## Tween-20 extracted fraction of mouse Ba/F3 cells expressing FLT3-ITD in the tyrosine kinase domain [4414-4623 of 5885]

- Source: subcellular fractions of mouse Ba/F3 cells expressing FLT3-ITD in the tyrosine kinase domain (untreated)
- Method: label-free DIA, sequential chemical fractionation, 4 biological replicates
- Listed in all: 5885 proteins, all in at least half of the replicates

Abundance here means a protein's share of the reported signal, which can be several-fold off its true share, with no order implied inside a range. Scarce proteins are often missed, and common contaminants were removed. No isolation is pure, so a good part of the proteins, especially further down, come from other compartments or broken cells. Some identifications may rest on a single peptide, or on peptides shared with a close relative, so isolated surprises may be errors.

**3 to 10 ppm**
{"gene_name": "Ahsa2", "protein": "Activator of 90 kDa heat shock protein ATPase homolog 2"}
{"gene_name": "Ammecr1", "protein": "Nuclear protein AMMECR1"}
{"gene_name": "Ankib1", "protein": "Ankyrin repeat and IBR domain-containing protein 1"}
{"gene_name": "Ap1s2", "protein": "AP-1 complex subunit sigma-2"}
{"gene_name": "Apip", "protein": "Methylthioribulose-1-phosphate dehydratase"}
{"gene_name": "Aqp9", "protein": "Aquaporin-9"}
{"gene_name": "Arf2", "protein": "ADP-ribosylation factor 2"}
{"gene_name": "Arhgap11a", "protein": "Rho GTPase-activating protein 11A"}
{"gene_name": "Arhgap26", "protein": "Rho GTPase-activating protein 26"}
{"gene_name": "Arl15", "protein": "ADP-ribosylation factor-like protein 15"}
{"gene_name": "Atg101", "protein": "Autophagy-related protein 101"}
{"gene_name": "Atp1a4", "protein": "Sodium/potassium-transporting ATPase subunit alpha-4"}
{"gene_name": "Atr", "protein": "Serine/threonine-protein kinase ATR"}
{"gene_name": "Atxn2", "protein": "Ataxin-2"}
{"gene_name": "Atxn3", "protein": "Ataxin-3"}
{"gene_name": "Aurka", "protein": "Aurora kinase A"}
{"gene_name": "B3galt6", "protein": "Beta-1,3-galactosyltransferase 6"}
{"gene_name": "Bace1", "protein": "Beta-secretase 1"}
{"gene_name": "Baiap2", "protein": "BAR/IMD domain-containing adapter protein 2"}
{"gene_name": "Bend3", "protein": "BEN domain-containing protein 3"}
{"gene_name": "Bhlhe40", "protein": "Class E basic helix-loop-helix protein 40"}
{"gene_name": "Bloc1s5", "protein": "Biogenesis of lysosome-related organelles complex 1 subunit 5"}
{"gene_name": "Borcs7", "protein": "BLOC-1-related complex subunit 7"}
{"gene_name": "Borcs8", "protein": "BLOC-1-related complex subunit 8"}
{"gene_name": "Brd8", "protein": "Bromodomain-containing protein 8"}
{"gene_name": "C1galt1c1", "protein": "C1GALT1-specific chaperone 1"}
{"gene_name": "Camlg", "protein": "Guided entry of tail-anchored proteins factor CAMLG"}
{"gene_name": "Card9", "protein": "Caspase recruitment domain-containing protein 9"}
{"gene_name": "Casp1", "protein": "Caspase-1"}
{"gene_name": "Cbx4", "protein": "E3 SUMO-protein ligase CBX4"}
{"gene_name": "Ccdc6", "protein": "Coiled-coil domain-containing protein 6"}
{"gene_name": "Cdc45", "protein": "Cell division control protein 45 homolog"}
{"gene_name": "Cdca5", "protein": "Sororin"}
{"gene_name": "Cds2", "protein": "Phosphatidate cytidylyltransferase 2"}
{"gene_name": "Cenpf", "protein": ""}
{"gene_name": "Cep131", "protein": "Centrosomal protein of 131 kDa"}
{"gene_name": "Cetn2", "protein": "Centrin-2"}
{"gene_name": "Chd1l", "protein": "Chromodomain-helicase-DNA-binding protein 1-like"}
{"gene_name": "Cic", "protein": "Protein capicua homolog"}
{"gene_name": "Clp1", "protein": "Polyribonucleotide 5'-hydroxyl-kinase Clp1"}
{"gene_name": "Cops7b", "protein": "COP9 signalosome complex subunit 7b"}
{"gene_name": "Crtc2", "protein": "CREB-regulated transcription coactivator 2"}
{"gene_name": "D17h6s53e", "protein": "Uncharacterized protein C6orf47 homolog"}
{"gene_name": "Dcp1a", "protein": "mRNA-decapping enzyme 1A"}
{"gene_name": "Dis3l2", "protein": "DIS3-like exonuclease 2"}
{"gene_name": "Dmpk", "protein": "Myotonin-protein kinase"}
{"gene_name": "Dnajb2", "protein": "DnaJ homolog subfamily B member 2"}
{"gene_name": "Dnajc24", "protein": "DnaJ homolog subfamily C member 24"}
{"gene_name": "Dohh", "protein": "Deoxyhypusine hydroxylase"}
{"gene_name": "Dtd2", "protein": "D-aminoacyl-tRNA deacylase 2"}
{"gene_name": "Dtnbp1", "protein": "Dysbindin"}
{"gene_name": "Dus3l", "protein": "tRNA-dihydrouridine(47) synthase [NAD(P)(+)]-like"}
{"gene_name": "Dym", "protein": "Dymeclin"}
{"gene_name": "Eaf1", "protein": "ELL-associated factor 1"}
{"gene_name": "Emc10", "protein": "ER membrane protein complex subunit 10"}
{"gene_name": "Ercc1", "protein": "DNA excision repair protein ERCC-1"}
{"gene_name": "Ercc2", "protein": "General transcription and DNA repair factor IIH helicase subunit XPD"}
{"gene_name": "Evpl", "protein": "Envoplakin"}
{"gene_name": "Exoc1", "protein": "Exocyst complex component 1"}
{"gene_name": "Exoc8", "protein": "Exocyst complex component 8"}
{"gene_name": "Ext2", "protein": "Exostosin-2"}
{"gene_name": "Fahd1", "protein": "Oxaloacetate tautomerase FAHD1, mitochondrial"}
{"gene_name": "Fnta", "protein": "Protein farnesyltransferase/geranylgeranyltransferase type-1 subunit alpha"}
{"gene_name": "Gemin5", "protein": "Gem-associated protein 5"}
{"gene_name": "Gfod1", "protein": "Glucose-fructose oxidoreductase domain-containing protein 1"}
{"gene_name": "Ggt1", "protein": "Glutathione hydrolase 1 proenzyme"}
{"gene_name": "Gid8", "protein": "Glucose-induced degradation protein 8 homolog"}
{"gene_name": "Gigyf1", "protein": "GRB10-interacting GYF protein 1"}
{"gene_name": "Gmds", "protein": "GDP-mannose 4,6 dehydratase"}
{"gene_name": "Gmeb1", "protein": "Glucocorticoid modulatory element-binding protein 1"}
{"gene_name": "Gnpda1", "protein": "Glucosamine-6-phosphate deaminase 1"}
{"gene_name": "Golga2", "protein": "Golgin subfamily A member 2"}
{"gene_name": "Gon4l", "protein": "GON-4-like protein"}
{"gene_name": "Gpat3", "protein": "Glycerol-3-phosphate acyltransferase 3"}
{"gene_name": "Gpr108", "protein": "Protein GPR108"}
{"gene_name": "Grap", "protein": "GRB2-related adapter protein"}
{"gene_name": "Gtf2a2", "protein": "Transcription initiation factor IIA subunit 2"}
{"gene_name": "Gtpbp6", "protein": "Putative GTP-binding protein 6"}
{"gene_name": "Guf1", "protein": "Translation factor Guf1, mitochondrial"}
{"gene_name": "H2-DMa", "protein": "Class II histocompatibility antigen, M alpha chain"}
{"gene_name": "Hemk1", "protein": "MTRF1L release factor glutamine methyltransferase"}
{"gene_name": "Id1", "protein": "DNA-binding protein inhibitor ID-1"}
{"gene_name": "Il2ra", "protein": "Interleukin-2 receptor subunit alpha"}
{"gene_name": "Ilvbl", "protein": "2-hydroxyacyl-CoA lyase 2"}
{"gene_name": "Ing3", "protein": "Inhibitor of growth protein 3"}
{"gene_name": "Inpp5b", "protein": "Type II inositol 1,4,5-trisphosphate 5-phosphatase"}
{"gene_name": "Inppl1", "protein": "Phosphatidylinositol 3,4,5-trisphosphate 5-phosphatase 2"}
{"gene_name": "Ints4", "protein": "Integrator complex subunit 4"}
{"gene_name": "Isy1", "protein": "Pre-mRNA-splicing factor ISY1 homolog"}
{"gene_name": "Keap1", "protein": "Kelch-like ECH-associated protein 1"}
{"gene_name": "Kif4", "protein": "Chromosome-associated kinesin KIF4"}
{"gene_name": "Klc4", "protein": "Kinesin light chain 4"}
{"gene_name": "Ktn1", "protein": "Kinectin"}
{"gene_name": "Lclat1", "protein": "Lysocardiolipin acyltransferase 1"}
{"gene_name": "Ldb1", "protein": "LIM domain-binding protein 1"}
{"gene_name": "Lemd2", "protein": "LEM domain-containing protein 2"}
{"gene_name": "Leo1", "protein": "RNA polymerase-associated protein LEO1"}
{"gene_name": "Lmbrd2", "protein": "G-protein coupled receptor-associated protein LMBRD2"}
{"gene_name": "Lrrfip2", "protein": "Leucine-rich repeat flightless-interacting protein 2"}
{"gene_name": "Lyrm9", "protein": "LYR motif-containing protein 9"}
{"gene_name": "Map4k1", "protein": "Mitogen-activated protein kinase kinase kinase kinase 1"}
{"gene_name": "Map4k5", "protein": "Mitogen-activated protein kinase kinase kinase kinase 5"}
{"gene_name": "Med10", "protein": "Mediator of RNA polymerase II transcription subunit 10"}
{"gene_name": "Med13", "protein": "Mediator of RNA polymerase II transcription subunit 13"}
{"gene_name": "Med27", "protein": "Mediator of RNA polymerase II transcription subunit 27"}
{"gene_name": "Med9", "protein": "Mediator of RNA polymerase II transcription subunit 9"}
{"gene_name": "Mef2d", "protein": "Myocyte-specific enhancer factor 2D"}
{"gene_name": "Megf8", "protein": "Multiple epidermal growth factor-like domains protein 8"}
{"gene_name": "Mettl17", "protein": "Ribosome assembly protein METTL17, mitochondrial"}
{"gene_name": "Mios", "protein": "GATOR2 complex protein MIOS"}
{"gene_name": "Mkrn1", "protein": "E3 ubiquitin-protein ligase makorin-1"}
{"gene_name": "Mllt1", "protein": ""}
{"gene_name": "Mmp8", "protein": "Neutrophil collagenase"}
{"gene_name": "Mtch2", "protein": "Mitochondrial carrier homolog 2"}
{"gene_name": "Mtm1", "protein": "Myotubularin"}
{"gene_name": "Naa35", "protein": "N-alpha-acetyltransferase 35, NatC auxiliary subunit"}
{"gene_name": "Napepld", "protein": "N-acyl-phosphatidylethanolamine-hydrolyzing phospholipase D"}
{"gene_name": "Ndufa12", "protein": "NADH dehydrogenase [ubiquinone] 1 alpha subcomplex subunit 12"}
{"gene_name": "Ndufaf6", "protein": "NADH dehydrogenase (ubiquinone) complex I, assembly factor 6"}
{"gene_name": "Ndufb3", "protein": "NADH dehydrogenase [ubiquinone] 1 beta subcomplex subunit 3"}
{"gene_name": "Nf1", "protein": "Neurofibromin"}
{"gene_name": "Nr3c1", "protein": "Glucocorticoid receptor"}
{"gene_name": "Nsmce1", "protein": "Non-structural maintenance of chromosomes element 1 homolog"}
{"gene_name": "Nsrp1", "protein": "Nuclear speckle splicing regulatory protein 1"}
{"gene_name": "Nuf2", "protein": "Kinetochore protein Nuf2"}
{"gene_name": "Nufip2", "protein": "FMR1-interacting protein NUFIP2"}
{"gene_name": "Nup85", "protein": "Nuclear pore complex protein Nup85"}
{"gene_name": "Oxld1", "protein": "Oxidoreductase-like domain-containing protein 1"}
{"gene_name": "Pam", "protein": "Peptidyl-glycine alpha-amidating monooxygenase"}
{"gene_name": "Parp2", "protein": "Poly [ADP-ribose] polymerase 2"}
{"gene_name": "Paxbp1", "protein": "PAX3- and PAX7-binding protein 1"}
{"gene_name": "Pdcd1", "protein": "Programmed cell death protein 1"}
{"gene_name": "Pde8b", "protein": "High affinity cAMP-specific and IBMX-insensitive 3',5'-cyclic phosphodiesterase 8B"}
{"gene_name": "Pdzd11", "protein": "PDZ domain-containing protein 11"}
{"gene_name": "Pex13", "protein": "Peroxisomal membrane protein PEX13"}
{"gene_name": "Phc2", "protein": "Polyhomeotic-like protein 2"}
{"gene_name": "Phip", "protein": "PH-interacting protein"}
{"gene_name": "Pign", "protein": "GPI ethanolamine phosphate transferase 1"}
{"gene_name": "Pigu", "protein": "GPI-anchor transamidase component PIGU"}
{"gene_name": "Pik3ap1", "protein": "Phosphoinositide 3-kinase adapter protein 1"}
{"gene_name": "Pik3cb", "protein": "Phosphatidylinositol 4,5-bisphosphate 3-kinase catalytic subunit beta isoform"}
{"gene_name": "Pip4k2b", "protein": "Phosphatidylinositol 5-phosphate 4-kinase type-2 beta"}
{"gene_name": "Pip4k2c", "protein": "Phosphatidylinositol 5-phosphate 4-kinase type-2 gamma"}
{"gene_name": "Pms2", "protein": "Mismatch repair endonuclease PMS2"}
{"gene_name": "Pnisr", "protein": "Arginine/serine-rich protein PNISR"}
{"gene_name": "Ppm1f", "protein": "Protein phosphatase 1F"}
{"gene_name": "Prc1", "protein": "Protein regulator of cytokinesis 1"}
{"gene_name": "Prkci", "protein": "Protein kinase C iota type"}
{"gene_name": "Psmg4", "protein": "Proteasome assembly chaperone 4"}
{"gene_name": "Pter", "protein": "N-acetyltaurine hydrolase"}
{"gene_name": "Pxmp4", "protein": "Peroxisomal membrane protein 4"}
{"gene_name": "Pym1", "protein": "Partner of Y14 and mago"}
{"gene_name": "Qrich1", "protein": "Transcriptional regulator QRICH1"}
{"gene_name": "Rb1", "protein": "Retinoblastoma-associated protein"}
{"gene_name": "Rbfa", "protein": "Putative ribosome-binding factor A, mitochondrial"}
{"gene_name": "Rbm12b2", "protein": "RNA-binding protein 12B-B"}
{"gene_name": "Rbm45", "protein": "RNA-binding protein 45"}
{"gene_name": "Rnasel", "protein": "2-5A-dependent ribonuclease"}
{"gene_name": "Rnf4", "protein": "E3 ubiquitin-protein ligase RNF4"}
{"gene_name": "Rpp25l", "protein": "Ribonuclease P protein subunit p25-like protein"}
{"gene_name": "Rrs1", "protein": "Ribosome biogenesis regulatory protein homolog"}
{"gene_name": "Rtfdc1", "protein": ""}
{"gene_name": "Sbf1", "protein": "Myotubularin-related protein 5"}
{"gene_name": "Scd2", "protein": "Stearoyl-CoA desaturase 2"}
{"gene_name": "Scrn2", "protein": "Secernin-2"}
{"gene_name": "Scyl3", "protein": "Protein-associating with the carboxyl-terminal domain of ezrin"}
{"gene_name": "Sdhaf4", "protein": "Succinate dehydrogenase assembly factor 4, mitochondrial"}
{"gene_name": "Selenot", "protein": "Thioredoxin reductase-like selenoprotein T"}
{"gene_name": "Setd7", "protein": "Histone-lysine N-methyltransferase SETD7"}
{"gene_name": "Sfxn3", "protein": "Sideroflexin-3"}
{"gene_name": "Shoc2", "protein": "Leucine-rich repeat protein SHOC-2"}
{"gene_name": "Shprh", "protein": "E3 ubiquitin-protein ligase SHPRH"}
{"gene_name": "Sigirr", "protein": "Single Ig IL-1-related receptor"}
{"gene_name": "Slc19a1", "protein": "Reduced folate transporter"}
{"gene_name": "Smyd2", "protein": "N-lysine methyltransferase SMYD2"}
{"gene_name": "Snip1", "protein": "Smad nuclear-interacting protein 1"}
{"gene_name": "Spdl1", "protein": "Protein Spindly"}
{"gene_name": "Srbd1", "protein": "S1 RNA-binding domain-containing protein 1"}
{"gene_name": "Stard3", "protein": "StAR-related lipid transfer protein 3"}
{"gene_name": "Syt4", "protein": "Synaptotagmin-4"}
{"gene_name": "Taf4", "protein": ""}
{"gene_name": "Tcf25", "protein": "Ribosome quality control complex subunit TCF25"}
{"gene_name": "Thap12", "protein": "52 kDa repressor of the inhibitor of the protein kinase"}
{"gene_name": "Timm8b", "protein": "Mitochondrial import inner membrane translocase subunit Tim8 B"}
{"gene_name": "Tln2", "protein": "Talin-2"}
{"gene_name": "Tmem9", "protein": "Proton-transporting V-type ATPase complex assembly regulator TMEM9"}
{"gene_name": "Trappc13", "protein": "Trafficking protein particle complex subunit 13"}
{"gene_name": "Trappc6a", "protein": "Trafficking protein particle complex subunit 6A"}
{"gene_name": "Trim14", "protein": "Tripartite motif-containing protein 14"}
{"gene_name": "Trim16", "protein": "Tripartite motif-containing protein 16"}
{"gene_name": "Trim25", "protein": "E3 ubiquitin/ISG15 ligase TRIM25"}
{"gene_name": "Trit1", "protein": "tRNA dimethylallyltransferase"}
{"gene_name": "Trmt1", "protein": "tRNA (guanine(26)-N(2))-dimethyltransferase"}
{"gene_name": "Tsen15", "protein": "tRNA-splicing endonuclease subunit Sen15"}
{"gene_name": "Tspan31", "protein": "Tetraspanin-31"}
{"gene_name": "Ttc5", "protein": "Tetratricopeptide repeat protein 5"}
{"gene_name": "Ttpal", "protein": "Alpha-tocopherol transfer protein-like"}
{"gene_name": "Usp24", "protein": "Ubiquitin carboxyl-terminal hydrolase 24"}
{"gene_name": "Vps41", "protein": "Vacuolar protein sorting-associated protein 41 homolog"}
{"gene_name": "Vps4a", "protein": "Vacuolar protein sorting-associated protein 4A"}
{"gene_name": "Wdr43", "protein": "WD repeat-containing protein 43"}
{"gene_name": "Wipi1", "protein": "WD repeat domain phosphoinositide-interacting protein 1"}
{"gene_name": "Wiz", "protein": "Protein Wiz"}
{"gene_name": "Xpc", "protein": "DNA repair protein complementing XP-C cells homolog"}
{"gene_name": "Xpo6", "protein": "Exportin-6"}
{"gene_name": "Yeats2", "protein": "YEATS domain-containing protein 2"}
{"gene_name": "Zbtb16", "protein": ""}
{"gene_name": "Zfc3h1", "protein": ""}
{"gene_name": "Zfp65", "protein": ""}
{"gene_name": "Zfpl1", "protein": "Zinc finger protein-like 1"}